LYS1 – Saccharopine dehydrogenase [NAD(+), L-lysine-forming] in Candida albicans

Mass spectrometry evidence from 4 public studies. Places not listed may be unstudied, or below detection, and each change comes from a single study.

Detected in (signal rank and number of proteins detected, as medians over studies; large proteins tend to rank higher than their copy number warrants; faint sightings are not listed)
* cultured cells; rank 340 of 3600 (3 studies, 210 to 550)
* bone marrow-derived macrophages (Mus musculus with Candida albicans); rank 1400 of 9300 (1 study)

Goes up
* YNB-NAG vs YNB minimal medium — Candida albicans SC5314 cells — 1.8× (n=4)

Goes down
* Spider medium vs YNB minimal medium — Candida albicans SC5314 cells — 1.6× (n=4)
* gid5 deletion vs wild type — Candida albicans cells — 1.8× (n=3)